**Neurospora crassa NCU05558 (acetyl-CoA C-acyltransferase)**

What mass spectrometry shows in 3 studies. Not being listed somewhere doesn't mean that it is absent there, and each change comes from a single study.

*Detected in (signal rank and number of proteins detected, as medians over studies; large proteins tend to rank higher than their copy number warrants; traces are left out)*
• conidia	#780 of 3600 (1 study)
• mycelium	#1100 of 3600 (1 study)
• cultured cells	#1800 of 3200 (2 studies, 1500 to 2200)